Glycine max LOC100806837 (Coatomer subunit delta)

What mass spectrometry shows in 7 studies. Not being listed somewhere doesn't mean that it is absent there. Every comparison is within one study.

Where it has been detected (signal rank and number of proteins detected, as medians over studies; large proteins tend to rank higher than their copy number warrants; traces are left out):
- root | #540 of 5500 (1 study)
- radicle | #600 of 3100 (1 study)
- miso (microbial community with Glycine max) | #390 of 1200 (1 study)
- leaf | #1100 of 4500 (2 studies, 920 to 1300)
- seed | #1100 of 3500 (1 study)
- alternative protein food | #2100 of 4300 (1 study)